## RHOG – Ras homolog family member G in Felis catus [M3W0W3]

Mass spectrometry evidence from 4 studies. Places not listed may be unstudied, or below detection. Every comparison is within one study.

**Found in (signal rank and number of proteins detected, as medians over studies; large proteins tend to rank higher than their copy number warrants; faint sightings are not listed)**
renal cortex  no. 940 of 2600 (1 study)
renal medulla  no. 1000 of 2400 (1 study)
blood serum  no. 840 of 1600 (1 study)
connective tissue  no. 1100 of 1800 (1 study)
oocytes  no. 2100 of 3200 (1 study)